Domoic acid

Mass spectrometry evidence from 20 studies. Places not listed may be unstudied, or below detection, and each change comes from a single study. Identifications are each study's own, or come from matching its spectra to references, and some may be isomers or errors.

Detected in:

seawater (microbial community)  5 studies
coastal seawater (microbial community)  3 studies
open ocean seawater (microbial community)  2 studies
cultured cells (Pseudo-nitzschia cuspidata)  1 study
cultured cells (Pseudo-nitzschia multistriata)  1 study
beach seawater (microbial community)  1 study
ocean (microbial community)  1 study
sea surface microlayer (microbial community)  1 study
kelp forest seawater (microbial community)  1 study
pier surface seawater (microbial community)  1 study

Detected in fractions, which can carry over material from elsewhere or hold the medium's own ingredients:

coastal seawater, dissolved organic matter (microbial community)  2 studies
cultured cells, culture medium (Pseudo-nitzschia multiseries)  1 study
cultured cells, culture medium (Pseudo-nitzschia subpacifica)  1 study
seawater, dissolved organic matter (microbial community)  1 study
fjord seawater, dissolved organic matter (microbial community)  1 study
seawater, PPL-extractable dissolved organic matter (microbial community)  1 study
surf zone water, PPL-extractable dissolved organic matter (microbial community)  1 study